emd (Emerin (Emery-Dreifuss muscular dystrophy)), Danio rerio

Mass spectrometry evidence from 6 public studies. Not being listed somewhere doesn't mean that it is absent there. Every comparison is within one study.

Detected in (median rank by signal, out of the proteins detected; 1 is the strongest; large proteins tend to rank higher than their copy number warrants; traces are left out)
* ventricle; no. 1300 of 5000 (1 study)
* larval trunk; no. 1400 of 5700 (1 study)
* atrium; no. 1400 of 5300 (1 study)
* sperm; no. 1400 of 4700 (1 study)
* embryo; no. 2500 of 7700 (1 study)
* liver; no. 2200 of 5200 (1 study)
* larva; no. 3600 of 6000 (1 study)